Title: Oryza sativa ADF7 – Actin-depolymerizing factor 7 [Q0DLA3]

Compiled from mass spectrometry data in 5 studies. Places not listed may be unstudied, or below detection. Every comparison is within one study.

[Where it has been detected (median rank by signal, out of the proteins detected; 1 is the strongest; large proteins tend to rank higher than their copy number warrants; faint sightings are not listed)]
seed; no. 1700 of 6000 (1 study)
leaf; no. 2800 of 6800 (4 studies, 1300 to 3400)
shoot; no. 2500 of 4300 (1 study)
shoot (Oryza sativa with Rhizoctonia solani); no. 2600 of 4300 (1 study)

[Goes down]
150 mM NaCl (12 h) vs untreated [leaves of two-week-old hydroponically grown rice plants]: 1.6x (n=3)

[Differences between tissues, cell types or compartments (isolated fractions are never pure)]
seed vs leaf [Oryza sativa]: 2.4x higher (n=3)